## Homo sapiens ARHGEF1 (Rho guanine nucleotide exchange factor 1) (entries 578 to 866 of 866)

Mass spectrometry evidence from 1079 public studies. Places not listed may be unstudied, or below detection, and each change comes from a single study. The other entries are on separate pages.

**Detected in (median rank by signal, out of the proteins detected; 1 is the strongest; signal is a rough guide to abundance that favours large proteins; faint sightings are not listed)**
• DKFZ-BT66 cells; #2800 of 5700 (1 study)
• olfactory mucosa; #2100 of 3300 (1 study)
• medulloblastoma tumor; #3300 of 8300 (1 study)
• temporal artery; #2400 of 4200 (1 study)
• OVCAR-3 cells; #3500 of 8700 (2 studies, 3100 to 3800)
• granulosa cells; #2700 of 5200 (2 studies, 2300 to 3000)
• bone marrow mesenchymal progenitor cells; #2200 of 3500 (1 study)
• midbrain organoids; #3000 of 6300 (1 study)
• adipose-derived stem cells; #2100 of 3100 (1 study)
• blood; #2200 of 3400 (1 study)
• induced hepatocytes; #2900 of 5900 (1 study)
• iPSC-derived astrocytes; #3100 of 6800 (4 studies, 2000 to 3400)
• proximal tubular epithelial cells; #3000 of 6400 (1 study)
• HEK293A cells; #2500 of 4400 (1 study)
• H226 cells; #2200 of 3100 (1 study)
• stem cell-derived cardiomyocyte aggregates; #2400 of 4000 (1 study)
• HSMM-C3 cells; #2500 of 4100 (1 study)
• cerebral organoids; #3300 of 7200 (4 studies, 2500 to 4100)
• N/TERT-1 keratinocytes; #3200 of 6900 (1 study)
• carotid atherosclerotic plaque; #2600 of 4400 (1 study)
• diffuse intrinsic pontine glioma cells; #2400 of 3800 (1 study)
• VCaP cells; #3100 of 6300 (2 studies, 2800 to 3400)
• hepatocyte spheroids; #2200 of 3200 (1 study)
• NCI-H660 cells; #3800 of 9500 (1 study)
• HFF cells infected with parasites (Toxoplasma gondii with Homo sapiens); #2500 of 4000 (1 study)
• choroid plexus organoids; #3100 of 6300 (1 study)
• differentiated neural progenitor cells; #3000 of 5900 (1 study)
• SU.86.86 cells; #3500 of 7900 (1 study)
• hematopoietic stem cells; #2400 of 3500 (1 study)
• MRC-5 cells; #2400 of 3500 (1 study)
• OECM-1 cells; #3300 of 6700 (1 study)
• glioblastoma stem cells; #2400 of 3400 (1 study)
• OV231 cells; #3500 of 7200 (1 study)
• iPSC-derived retinal pigment epithelium; #3600 of 7600 (1 study)
• iPSC-derived cardiomyocyte differentiation culture; #2700 of 4400 (1 study)
• CuFi-5 cells; #2600 of 3700 (1 study)
• LNCaP cells; #3400 of 6300 (5 studies, 2700 to 4600)
• PEO1 cells; #3400 of 6300 (1 study)
• MDA-MB-415 cells; #2700 of 4000 (1 study)
• Huh7 xenograft tumor (Homo sapiens with Mus musculus); #2900 of 4400 (1 study)
• craniopharyngioma; #3200 of 5300 (1 study)
• right atrium; #3200 of 5200 (1 study)
• patient-derived glioblastoma cells; #2900 of 4100 (1 study)
• VL-17A cells; #3500 of 6100 (1 study)
• neural progenitor cells; #3900 of 7500 (2 studies, 3500 to 4200)
• RH36 cells; #2900 of 4300 (1 study)
• 2-cell embryo; #3500 of 6100 (1 study)
• 293T cells; #3900 of 7600 (1 study)
• 293T cells (Homo sapiens with Severe acute respiratory syndrome coronavirus 2); #4000 of 7600 (1 study)
• iPSC-derived neural cells; #4200 of 8300 (1 study)
• skeletal muscle; #3300 of 5100 (1 study)
• high-grade glioma; #3100 of 4600 (1 study)
• skin tumor; #3800 of 6500 (1 study)
• germinal vesicle oocytes; #3600 of 6000 (1 study)
• cortical organoids; #3300 of 4800 (1 study)
• iPSC-derived neuronal cells; #4200 of 7600 (1 study)
• induced neurons; #4200 of 7600 (3 studies, 1400 to 4200)
• AGS cells; #3500 of 5300 (3 studies, 2600 to 3500)
• BE(2)-C cells; #4200 of 7400 (1 study)
• mammary xenograft tumor (Homo sapiens with Mus musculus); #4400 of 8100 (1 study)
• LGG275 astrocytoma cells; #3600 of 5300 (1 study)
• left atrium; #3600 of 5300 (1 study)
• astrocytes (Homo sapiens with Human immunodeficiency virus 1 with Severe acute respiratory syndrome coronavirus 2); #3700 of 5600 (1 study)
• neural stem cells; #4600 of 8400 (2 studies, 4600 to 4700)
• astrocytes (Homo sapiens with Severe acute respiratory syndrome coronavirus 2); #3800 of 5600 (1 study)
• pluripotent stem cells; #3800 of 5600 (1 study)
• soleus muscle; #3900 of 5800 (1 study)
• telencephalic organoids; #4000 of 5900 (1 study)
• myocardium; #4100 of 6000 (1 study)
• iPSC-derived midbrain progenitor cells; #4300 of 6700 (1 study)
• cardiac organoids; #4400 of 6600 (1 study)

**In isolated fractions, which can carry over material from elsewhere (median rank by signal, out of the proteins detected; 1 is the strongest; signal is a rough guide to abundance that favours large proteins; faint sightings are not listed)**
• primary NK cells, extracellular vesicles; #52 of 1700 (1 study)
• MOLM-13 cells, mitochondria; #280 of 2100 (1 study)
• plasma cells, cell surface; #380 of 3500 (1 study)
• fibroblasts, cytosol (Homo sapiens with Murine respirovirus); #520 of 5900 (1 study)
• fibroblasts, cytosol; #540 of 6100 (1 study)
• Jurkat cells, extracellular vesicles; #480 of 4100 (2 studies, 240 to 720)
• KE-37 cells, centrosomes; #430 of 3000 (1 study)
• neutrophils, cytosol; #350 of 1500 (1 study)
• K562 cells, lysosomal insoluble fraction; #600 of 3600 (1 study)
• A549 cells, early endosomes (Homo sapiens with Influenza A virus); #880 of 7400 (1 study)
• ARH-77 cells, cell surface; #510 of 2500 (1 study)
• fibroblasts, organelles (Homo sapiens with Murine respirovirus); #870 of 6700 (1 study)
• DiFi cells, extracellular nanoparticles; #390 of 1300 (1 study)
• A549 cells, late endosomes (Homo sapiens with Influenza A virus); #910 of 7200 (1 study)
• fibroblasts, organelles; #910 of 6700 (1 study)
• NCI-H358 cells in decellularized lung scaffold, extracellular matrix extract (Homo sapiens with Rattus norvegicus); #650 of 3000 (1 study)
• Huh7 cells, cytoplasm; #920 of 5700 (1 study)
• metastatic melanoma tissue, extracellular vesicles; #980 of 6000 (1 study)
• KOPN-8 cells, cell surface; #640 of 2100 (1 study)
• K562 cells, NP-40-soluble fraction; #1000 of 5400 (1 study)
• HEK293 cells, nucleoplasm; #820 of 3400 (1 study)
• MOLM-14 cells, extracellular vesicles; #760 of 2800 (1 study)
• BEL-1 cells, cell surface; #690 of 2300 (1 study)
• H1299 cells, nuclear inclusions; #880 of 3300 (1 study)
• EBV B lymphoblastoid cells, cell surface; #800 of 2700 (1 study)
• RPMI 8226 cells, cell surface; #890 of 3400 (1 study)
• KG-1a cells, SMA-resistant membranes; #790 of 2700 (1 study)
• L363 cells, cell surface; #880 of 3000 (1 study)
• glioblastoma cells, mitochondria-associated membranes; #1400 of 7500 (1 study)
• MDA-MB-231 cells, nucleus; #1100 of 4600 (1 study)
• fibroblasts, nucleus; #1400 of 6600 (1 study)
• fibroblasts, nucleus (Homo sapiens with Murine respirovirus); #1500 of 6600 (1 study)
• engineered vascular tissue, soluble extract; #1700 of 8100 (1 study)
• engineered vascular tissue, ECM-enriched extract (guanidine); #1800 of 7800 (1 study)
• IMR-90 cells, insoluble fraction; #1700 of 7300 (1 study)
• cerebral cortex, microvessels; #1800 of 6100 (1 study)

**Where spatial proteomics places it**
• cytosol; NCI-H1568 cells, NCI-H727 cells, SGBS adipocytes, SGBS preadipocytes, THP-1 cells

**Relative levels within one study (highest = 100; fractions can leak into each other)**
• haematopoietic and lymphoid cancer cell lines 100, thyroid cancer cells 92, kidney cancer cell lines 72, skin cancer cell lines 69, down to endometrium cancer cell lines 34
• RERF-LC-KJ cells 100, ABC-1 cells 42, PC-3 cells 10
• MDA-MB-231 cells 100, MDA-MB-468 cells 83, MDA-MB-453 cells 72, HCC2157 cells 65, down to SUM185PE cells 49
• Kupffer cells 100, liver sinusoidal endothelial cells 33, hepatic stellate cells 17, hepatocytes 1
• foreskin fibroblasts 100, induced pluripotent stem cells 57, embryoid bodies 52
• HT-29 cells 100, RKO cells 54, induced pluripotent stem cells 39
• Caki-1 cells 100, ECRF24 cells 87, ACHN cells 57, Caki-2 cells 33, down to A-498 cells 14
• KOPN-8 cells cell surface 100, EBV B lymphoblastoid cells cell surface 96, BEL-1 cells cell surface 96, BV-173 cells cell surface 87, down to TOM-1 cells cell surface 32
• MV4-11 cells 100, MOLM-13 cells 95, OCI-AML3 cells 87, OCI-AML5 cells 85, down to ME-1 cells 31
• A375 cells 100, G-361 cells 83, RPMI-7951 cells 44, SH-4 cells 38, down to SK-MEL-3 cells 34
• DND-41 cells 100, BE-13 cells 66, MN-60 cells 61, MOLT-13 cells 55, down to Jurkat cells 6
• TALL-104 cells 100, KOPN-8 cells 61, MOLT-16 cells 57, MOLT-13 cells 52, down to SUP-B15 cells 21
• COR-L24 cells 100, TT cells 73, KYSE-270 cells 52, SU.86.86 cells 39
• HUVEC 100, iPSC-derived endothelial cells 77, induced pluripotent stem cells 27
• SK-N-AS cells 100, Jurkat cells 98, CAL-33 cells 71, HEK293T cells 30
• stromal vascular fraction 100, white adipose tissue 48, adipocytes 29
• RPE1 cells 100, HCT116 cells 81, U2OS cells 70, HEK293T cells 45
• Hep3B cells 100, SNU-387 cells 74, SNU-182 cells 68, HLF cells 60, down to HuH-6 cells 28
• Jurkat cells 100, NCI-H2030 cells 91, K562 cells 83, SK-MEL-2 cells 77, down to NCI-H1975 cells 21
• SW1990 cells 100, HPAC cells 65, PANC-1 cells 49, AsPC-1 cells 44, down to MIA PaCa-2 cells 38
• Jurkat cells 100, K562 cells 29, HepG2 cells 27, A549 cells 25, down to LNCaP cells 6
• Hep3B cells 100, SNU-387 cells 73, SNU-182 cells 68, HLF cells 60, down to Huh-6 cells 28
• KURAMOCHI cells 100, CaOV3 cells 69, SK-OV-3 cells 68, ES-2 cells 66, down to JHOC-5 cells 26
• gastric tumor tissue immune cells 100, gastric tumor stroma 50, gastric tumor tissue 34
• MDA-MB-231 cells 100, MCF10A cells 85, BT-549 cells 29
• fractions of HEK293T cells: SEC61b-positive ER membrane vesicles 100, whole 45, microsomes 32
• fractions of MDA-MB-231 cells: small extracellular vesicles 100, blebbisomes 80, motile vesicles 74, large extracellular vesicles 29

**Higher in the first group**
• SARS-CoV-2 infection (24 h) vs mock — human Calu-3 cells — 1.5x (n=3)
• colorectal adenocarcinoma vs matched benign colonic mucosa — colorectal adenocarcinoma tissue of colorectal cancer patients vs colonic mucosa of colorectal cancer patients — 1.6x (n=15)
• active eosinophilic esophagitis vs controls without active disease — esophageal biopsies from people — 2.1x (n=15)
• IFNα2a vs untreated, in USP18 knockout — human HAP1 cells — 2x (n=3)
• ATP5F1B knockout vs wild type — human HEK293 cells — 1.5x (n=3)
• HNF4A DNA-binding domain deletion vs wild type, at day 9 — hepatic progenitor cells (day 9 of differentiation) derived from human embryonic stem cells — 1.6x (n=4)
• HNF4A DNA-binding domain deletion vs wild type, at day 16 — immature hepatocytes (day 16 of differentiation) derived from human embryonic stem cells — 2x (n=4)
• ATRA (10 µM, 72 h) vs no ATRA, wild type — human HL-60 cells — 1.7x (n=2)
• 25 µM mitragynine (24 h) vs DMSO vehicle — human HT-29 colorectal adenocarcinoma cells — 1.5x (n=5)
• iPSC-derived endothelial cells (day 21) vs undifferentiated iPSCs — human iPSC-derived endothelial cells vs human induced pluripotent stem cells — 2.7x (n=3)
• day 4 of differentiation vs day 0 iPSCs — human Ff-I01 iPSCs differentiated into hepatocyte-like cells in 2D culture — 1.4x (n=2)
• chronic BRAF-inhibitor resistant vs parental, both DMSO-treated — human K029A melanoma cells — 1.7x (n=3)
• day 34 vs day 22 of differentiation — kidney organoids differentiated from human induced pluripotent stem cells — 2.4x (n=3)
• hepatocellular carcinoma tumor vs adjacent non-tumor tissue — liver tissue from patients with hepatocellular carcinoma — 1.7x (n=124)
• lymphocyte-rich hepatocellular carcinoma vs adjacent normal tissue — formalin-fixed paraffin-embedded liver tissue from patients with hepatocellular carcinoma — 1.8x (n=13)
• long-term estrogen deprivation vs parental regular medium — human MCF7 breast cancer cells — 1.5x (n=3)
• CAF-induced MDSC vs immature dendritic cells — monocyte-derived myeloid cells from healthy human blood donors — 1.6x (n=3)
• IGF1 supplementation vs none, day 10 of differentiation — primary human myotubes differentiated in culture from skeletal muscle myoblasts in serum-free medium — 2.2x (n=4)
• ONECUT2 induction with doxycycline vs uninduced — human NCI-H510 small cell lung cancer cells with doxycycline-inducible ONECUT2 — 1.8x (n=4)
• pancreatoblastoma vs normal — formalin-fixed paraffin-embedded pancreas tissue from people — 1.8x (n=9)
• pancreatic ductal adenocarcinoma vs normal — formalin-fixed paraffin-embedded pancreas tissue from people — 2.2x (n=9)
• JWJ-01-306 (5 days) vs DMSO — human pancreatic ductal adenocarcinoma cells — 1.5x (n=3)
• signet ring carcinoma cells vs non-cancerous epithelial cells — laser-microdissected cells from formalin-fixed prostate tissue of a patient with signet ring cell carcinoma — 1.7x (n=3)
• 2 days after wounding vs 1 day after wounding — full-thickness skin biopsies from leg wounds of healthy older adults — 1.6x (n=14)
• 7 days after wounding vs 1 day after wounding — full-thickness skin biopsies from leg wounds of healthy older adults — 1.3x (n=14)
• periprosthetic joint infection vs non-infectious arthroplasty failure — sonicate fluid from arthroplasty components removed at revision surgery from people — 4.8x (n=24)
• TNF plus cycloheximide (4 h) vs before treatment — culture supernatant of human THP-1 cells — 3.1x (n=4)
• TNF plus cycloheximide (24 h) vs before treatment — culture supernatant of human THP-1 cells — 3.6x (n=4)
• TNF plus Smac mimetic plus IDN-6556 (7 h) vs untreated — culture supernatant of human U937 cells — 2.2x (n=4)
• IDN-6556 added to TNF plus Smac mimetic (7 h) — culture supernatant of human U937 cells — 2.6x (n=4)

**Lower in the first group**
• 22Rv1 prostate cancer cells vs benign RWPE-1 cells, both in MEM — human 22Rv1 prostate cancer cells vs human RWPE-1 benign prostate epithelial cells — 3.8x (n=3)
• EBV infection (2 days) vs uninfected — primary B cells isolated from human peripheral blood and cultured — 1.5x (n=3)
• EBV infection (4 days) vs uninfected — primary B cells isolated from human peripheral blood and cultured — 1.8x (n=3)
• EBV infection (7 days) vs uninfected — primary B cells isolated from human peripheral blood and cultured — 2x (n=3)
• EBV infection (14 days) vs uninfected — primary B cells isolated from human peripheral blood and cultured — 2x (n=3)
• EBV infection (28 days) vs uninfected — primary B cells isolated from human peripheral blood and cultured — 2.1x (n=3)
• ARDS vs healthy control — sorted CD14++CD16- classical blood monocytes of adults — 2.8x (n=4)
• BT-549 triple-negative breast cancer cells vs non-tumorigenic MCF-10A cells — human BT-549 breast cancer cells vs human MCF-10A breast epithelial cells — 2.8x (n=9)
• cortical organoids (IDMA medium) vs undifferentiated iPSCs — 10-week cortical organoids differentiated from human induced pluripotent stem cells vs human induced pluripotent stem cells (UCLiOO017-A-1 line) — 7.8x (n=3)
• cortical organoids (BrainPhys medium) vs undifferentiated iPSCs — 10-week cortical organoids differentiated from human induced pluripotent stem cells vs human induced pluripotent stem cells (UCLiOO017-A-1 line) — 6.9x (n=3)
• orthochromatic stage vs polychromatophilic stage — FACS-sorted erythroid cells from in vitro differentiation of human CD34+ hematopoietic stem and progenitor cells — 1.6x (n=4)
• doxycycline-induced EWSR1-FLI1 knockdown vs untreated — human EW-1 Ewing sarcoma cells with doxycycline-inducible EWSR1-FLI1 shRNA — 1.6x (n=3)
• doxycycline-induced EWSR1-FLI1 knockdown vs untreated — human EW-22 Ewing sarcoma cells with doxycycline-inducible EWSR1-FLI1 shRNA — 1.7x (n=3)
• COX6B1 knockout vs wild type — human HEK293 cells — 1.6x (n=3)
• chronic heat stress 39 °C for 4 days vs 37 °C, wild type — human HEK293T cells — 1.5x (n=3)
• MG132 vs DMSO in complete medium — human HEK293T cells — 1.6x (n=4)
• Ngn2-induced neurons (18 days) vs hiPSCs — human hiPSC-derived Ngn2-induced neurons vs human hiPSCs — 2.4x (n=2)
• day 6 vs day 0 of neuronal differentiation — H9 human embryonic stem cells differentiating into induced neurons by NGN2 induction — 1.4x (n=2)
• day 8 vs day 0 of neuronal differentiation — H9 human embryonic stem cells differentiating into induced neurons by NGN2 induction — 1.6x (n=2)
• day 10 vs day 0 of neuronal differentiation — H9 human embryonic stem cells differentiating into induced neurons by NGN2 induction — 1.7x (n=2)
• day 12 vs day 0 of neuronal differentiation — H9 human embryonic stem cells differentiating into induced neurons by NGN2 induction — 1.9x (n=2)
• day 7 of neuronal induction vs undifferentiated iPSCs — human iPSC-derived cells carrying doxycycline-inducible NGN2, cultured feeder-free — 2.6x (n=3)
• day 14 of neuronal induction vs undifferentiated iPSCs — human iPSC-derived cells carrying doxycycline-inducible NGN2, cultured feeder-free — 3x (n=3)
• iPSC 201B7 vs parental dermal fibroblasts — human induced pluripotent stem cells 201B7 vs human dermal fibroblasts HDF1388 in culture — 2.3x (n=3)
• day 60 vs day 5 of maturation, wild type — human iPSC-derived cardiomyocytes — 3.8x (n=3)
• day 7 of neuronal differentiation vs undifferentiated iPSCs — human KOLF2.1J iPSCs differentiated into neurons in culture — 1.5x (n=5)
• day 10 of neuronal differentiation vs undifferentiated iPSCs — human KOLF2.1J iPSCs differentiated into neurons in culture — 1.7x (n=5)
• day 14 of neuronal differentiation vs undifferentiated iPSCs — human KOLF2.1J iPSCs differentiated into neurons in culture — 2.1x (n=5)
• day 21 of neuronal differentiation vs undifferentiated iPSCs — human KOLF2.1J iPSCs differentiated into neurons in culture — 2.7x (n=5)
• day 28 of neuronal differentiation vs undifferentiated iPSCs — human KOLF2.1J iPSCs differentiated into neurons in culture — 2.8x (n=5)
• day 11 of differentiation vs day 0 iPSCs — human Ff-I01 iPSCs differentiated into hepatocyte-like cells in 2D culture — 1.3x (n=3)
• day 13 of differentiation vs day 0 iPSCs — human Ff-I01 iPSCs differentiated into hepatocyte-like cells in 2D culture — 1.5x (n=3)
• basal-out suspension culture vs Matrigel culture, both in differentiation medium for 6 days — human jejunal enteroids derived from adult stem cells — 2.3x (n=4)
• apical-out suspension culture vs Matrigel culture, both in differentiation medium for 6 days — human jejunal enteroids derived from adult stem cells — 3.3x (n=4)
• LNCaP prostate cancer cells vs benign RWPE-1 cells, both in MEM — human LNCaP prostate cancer cells vs human RWPE-1 benign prostate epithelial cells — 4.7x (n=3)
• M1 macrophages vs monocytes — monocyte-derived myeloid cells from healthy human blood donors vs monocytes from healthy human blood donors — 2.7x (n=3)
• M2 macrophages vs monocytes — monocyte-derived myeloid cells from healthy human blood donors vs monocytes from healthy human blood donors — 2.6x (n=3)
• tamoxifen-resistant (TAMR) vs parental, both serum-starved and unstimulated — human MCF7 breast cancer cells — 1.7x (n=3)
• tamoxifen-resistant (TAMR) cells with 4-hydroxytamoxifen vs parental cells in normal medium — human MCF7 breast cancer cells — 1.5x (n=3)
• doxycycline-induced EWSR1-FLI1 knockdown vs untreated — human MHH-ES-1 Ewing sarcoma cells with doxycycline-inducible EWSR1-FLI1 shRNA — 2.3x (n=3)
• day 10 vs day 1 of differentiation, without IGF1 — primary human myotubes differentiated in culture from skeletal muscle myoblasts in serum-free medium — 1.9x (n=4)
• RMC-7977 (168 h) vs DMSO — human PANC-1 pancreatic cancer cells — 2.1x (n=3)
• 5 uM brequinar (7 days) vs DMSO — human PaTu-8902 pancreatic cancer cells — 1.3x (n=3)
• doxycycline-induced EWSR1-FLI1 knockdown vs untreated — human RD-ES Ewing sarcoma cells with doxycycline-inducible EWSR1-FLI1 shRNA — 1.7x (n=3)
• day 8 vs day 0 of neuronal induction, 2D culture — human ReNcell neural stem cells differentiated into neurons — 1.5x (n=2)
• day 18 vs day 0 of neuronal induction, 2D culture — human ReNcell neural stem cells differentiated into neurons — 1.6x (n=2)
• retinoic acid (7 days) vs vehicle — human SH-SY5Y neuroblastoma cells — 2x (n=3)
• differentiated vs undifferentiated, wild type — human SH-SY5Y neuroblastoma cells — 1.8x (n=3)
• 10-fold excess cysteine vs complete medium (24 h) — human SKBR3 cells — 1.6x (n=3)
• doxycycline-induced EWSR1-FLI1 knockdown vs untreated — human SK-ES-1 Ewing sarcoma cells with doxycycline-inducible EWSR1-FLI1 shRNA — 1.9x (n=3)
• primary ciliary dyskinesia vs cystic fibrosis before therapy — sputum of adults and adolescents — 1.8x (n=29)
• chronic vs acute stimulation at day 6 — in vitro stimulated primary human T cells — 1.7x (n=3)
• chronic vs acute stimulation at day 8 — in vitro stimulated primary human T cells — 2.1x (n=3)
• doxycycline-induced EWSR1-FLI1 knockdown vs untreated — human TC-32 Ewing sarcoma cells with doxycycline-inducible EWSR1-FLI1 shRNA — 1.6x (n=3)
• H2O2 (60 min) vs untreated — chromatin fraction of human U2OS cells — 1.6x (n=4)
• TBXT-inhibiting DARPin D4 vs control DARPin E3_5, both with non-targeting sgRNA — human UM-Chor1 chordoma cells expressing Cas9 — 2.3x (n=3)
• TBXT-inhibiting DARPin D4 vs control DARPin E3_5, both with IGFBP3 knockout — human UM-Chor1 chordoma cells expressing Cas9 — 2.2x (n=3)

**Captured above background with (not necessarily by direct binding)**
• PPAT antibody vs IgG control — PPAT co-immunoprecipitations from human MTHFD1 K56R cells vs IgG co-immunoprecipitations from human MTHFD1 K56R cells — quantified only in PPAT IP, NUDT5 WT (n=3)
• RNA1.2 sense probe vs antisense probe — lncRNA RAP-MS pull-downs from human foreskin fibroblasts lytically infected with HCMV Toledo — quantified only in RNA1.2 sense (n=2)
• anti-Protrudin immunoprecipitation vs no-antibody control — immunoprecipitates from DSP-crosslinked human HCT116 cells — 2.6x (n=3)
• GFP-NRBP1 pull-down vs wild-type cells (no GFP), untreated — anti-GFP pull-downs from human HEK293 cells — 2.1x (n=5, technical repeats)
• GFP-NRBP1 pull-down vs wild-type cells (no GFP), both treated with 0.5 M sorbitol for 30 min — anti-GFP pull-downs from human HEK293 cells — 2.8x (n=5, technical repeats)
• TwinStrep-AMPK alpha1 pull-down vs vector control pull-down — Strep affinity pull-downs from human HEK293T cells — 4.3x (n=3)
• ubiquitin pull-down vs empty beads — Strep-Tactin pull-downs from human HEK293T cell lysate — 13x (n=3)
• BirA*-KRasG12V pull-down vs BirA* alone, cells on plastic dishes — streptavidin pull-downs from a human pancreatic cell line (KP4, Suit-2 or h6c7) expressing BirA* constructs — 3.1x (n=3)
• anti-phospho-STAT3 (Y705) pull-down vs IgG control pull-down, scrambled siRNA — pull-downs from human primary CD4+ T cells differentiated in culture into Th17 cells — quantified only in Scrambled pSTAT3 (n=4)
• poly(I:C) vs poly(C) — nucleic acid affinity pull-downs from lysates of human THP-1 cells — quantified only in poly(I:C) (n=4)
• surface-biotinylated capture vs control capture, normoxia — streptavidin pull-downs from human U87MG glioma cells — 6.1x (n=3)
• surface-biotinylated capture vs control capture, hypoxia — streptavidin pull-downs from human U87MG glioma cells — 7.8x (n=3)
• endocytosed biotinylated capture vs control capture, normoxia — streptavidin pull-downs from human U87MG glioma cells — 3.6x (n=3)
• endocytosed biotinylated capture vs control capture, hypoxia — streptavidin pull-downs from human U87MG glioma cells — 5.9x (n=3)

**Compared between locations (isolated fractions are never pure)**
• primary adipocytes vs stromal vascular fraction — Homo sapiens — 3.5x lower (n=7)
• immune-enriched vs tumor-enriched cellular neighborhood — archival FFPE triple-negative breast cancer tissue, laser-microdissected cellular neighborhoods — 1.9x higher (n=4)
• nucleus vs cytosol, resting cells — Homo sapiens CD4+ T cells — 2.2x lower (n=3)
• membrane/organelle fraction vs cytosol, resting cells — Homo sapiens CD4+ T cells — 2.8x lower (n=3)
• CD8+ T cells vs B cells — Homo sapiens — 1.7x higher (n=4)
• exomeres vs extracellular vesicle pellet, 2D culture — conditioned medium of human DiFi colorectal cancer cells — 2.7x lower (n=3)
• supermeres vs extracellular vesicle pellet, 2D culture — conditioned medium of human DiFi colorectal cancer cells — 9.5x lower (n=3)
• supermeres vs extracellular vesicle pellet, 3D culture — conditioned medium of human DiFi colorectal cancer cells — quantified only in EV pellet 3D (n=3)
• FOXJ1-positive vs FOXJ1-negative epithelium — laser-microdissected epithelial cells from human fallopian tube lesions and high-grade serous carcinoma — 1.6x lower (n=25)
• fibroblasts vs iPSCs — Homo sapiens — 1.7x higher (n=3)
• foreskin fibroblasts vs H9 embryonic stem cells — Homo sapiens — 1.4x higher (n=3)
• foreskin fibroblasts vs HS980 embryonic stem cells — Homo sapiens — 1.6x higher (n=3)
• nuclear vs cytoplasmic fraction, mock-infected — Homo sapiens foreskin fibroblasts — 4.5x lower (n=3)
• immortalized HCMEC/D3 cells vs primary HBMVEC — Homo sapiens — 1.6x lower (n=3)
• nuclear fraction vs cytoplasmic fraction — Homo sapiens HEK293F cells — 2.3x lower (n=4)
• microsomes vs cell lysate — human HEK293T cells expressing cleavable epitope-tagged REEP5 — 1.6x lower (n=3)
• microsomes vs cell lysate — human HEK293T cells expressing cleavable epitope-tagged SEC61b — 1.5x lower (n=3)
• hepatic stellate cells vs hepatocytes — Homo sapiens — 16x higher (n=3)
• HT-29 cells vs iPSCs — Homo sapiens — 2.6x higher (n=3)
• HUVECs vs iPSCs — Homo sapiens — 3.4x higher (n=3)
• KURAMOCHI vs OVSAHO cells — Homo sapiens — 2.2x higher (n=6)
• KURAMOCHI vs NIHOVCAR3 cells — Homo sapiens — 2.5x higher (n=6)
• liver sinusoidal endothelial cells vs hepatocytes — Homo sapiens — 28x higher (n=3)
• low-density vs normal-density neutrophils, both from G-CSF-treated donors — Homo sapiens — 1.8x lower (n=6)
• nucleus vs cytosol — human neural stem cells — 1.7x lower (n=4)
• RKO cells vs iPSCs — Homo sapiens — 1.4x higher (n=3)
• RS4;11 B-ALL cells vs EBV B lymphoblastoid cells — Homo sapiens cell surface — 2.7x lower (n=3)
• skull vs vertebra — Homo sapiens — 1.7x lower (n=15)
• whole adipose tissue vs stromal vascular fraction — Homo sapiens — 2x lower (n=7)

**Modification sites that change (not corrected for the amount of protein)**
• K260 acetylation (Q92888): KANSL2 knockout vs wild type — human JJN3 multiple myeloma cells — 1.8x lower (n=4)
• S10 phosphorylation (Q92888): cisplatin for 24 h vs untreated, V5-CT45 cells — human OVCAR5 ovarian cancer cells — 1.8x higher (n=4)
• S10 phosphorylation (Q92888): USP7 inhibitor (4 h) vs untreated — human retinal pigment epithelial cells — 1.4x higher (n=2)
• S10 phosphorylation (Q92888): DYRK1B-SFB overexpression (doxycycline, 36 h) vs DYRK1B control line — human RPE1 epithelial cells — 1.4x higher (n=2)
• S14 phosphorylation (Q92888): 4 days vs 0 min of differentiation — human pluripotent stem cells differentiating into cerebral organoids — 1.4x lower (n=4)
• S14 phosphorylation (Q92888): 8 days vs 0 min of differentiation — human pluripotent stem cells differentiating into cerebral organoids — 1.4x lower (n=4)
• S267 phosphorylation (Q92888): 10% serum (10 min) vs untreated — human BT-474 cells — 52x lower (n=4)
• S267 phosphorylation (Q92888): 10% serum (10 min) vs untreated — human ML-1 cells — 19x higher (n=4)
• S776 phosphorylation (Q92888): MRTX1257 (24 h) vs DMSO — human MIA PaCa-2 pancreatic cancer cells — 1.8x lower (n=4)
• S786 phosphorylation (Q92888): 30 min anti-IgM stimulation vs unstimulated, both with DMSO solvent — human BL-2 Burkitt lymphoma cells — 1.5x higher (n=2)
• S863 phosphorylation (Q92888): 30 min anti-IgM stimulation vs unstimulated, both with DMSO solvent — human BL-2 Burkitt lymphoma cells — 1.6x higher (n=2)
• S863 phosphorylation (Q92888): 10% serum (10 min) vs untreated — human BT-474 cells — 1.5x higher (n=4)
• S863 phosphorylation (Q92888): 10% serum (10 min) vs untreated — human DLD-1 cells — 1.6x higher (n=4)
• S863 phosphorylation (Q92888): monkeypox virus infection (24 h) vs mock — human foreskin fibroblast HFF-1 cells — quantified only in MPXV 24 h (n=5)
• S863 phosphorylation (Q92888): activation for 15 min vs unstimulated — human Jurkat T cells — 1.5x higher (n=3)
• S863 phosphorylation (Q92888): activation for 6 h vs unstimulated — human Jurkat T cells — 7.5x higher (n=3)
• S863 phosphorylation (Q92888): activation for 18 h vs unstimulated — human Jurkat T cells — 8.9x higher (n=3)
• S863 phosphorylation (Q92888): SCF (8 min) vs untreated — human skin-derived mast cells cultured from skin — 1.8x higher (n=3)
• S863 phosphorylation (Q92888): SCF (30 min) vs untreated — human skin-derived mast cells cultured from skin — 3.5x higher (n=3)
• S863 phosphorylation (Q92888): SCF (8 min) vs untreated — human skin-derived mast cells cultured from foreskin tissue — 1.8x higher (n=3)
• S863 phosphorylation (Q92888): SCF (30 min) vs untreated — human skin-derived mast cells cultured from foreskin tissue — 3.5x higher (n=3)
• S863 phosphorylation (Q92888): LB-100 (4 µM, 12 h) vs untreated — human SW-480 colorectal adenocarcinoma cells — 2.2x higher (n=4)
• T695 phosphorylation (Q92888): DYRK1B-SFB overexpression (doxycycline, 36 h) vs DYRK1B control line — human RPE1 epithelial cells — 2.2x higher (n=2)
• T697 phosphorylation (Q92888): 30 min anti-IgM stimulation vs unstimulated, both with DMSO solvent — human BL-2 Burkitt lymphoma cells — 2.2x higher (n=2)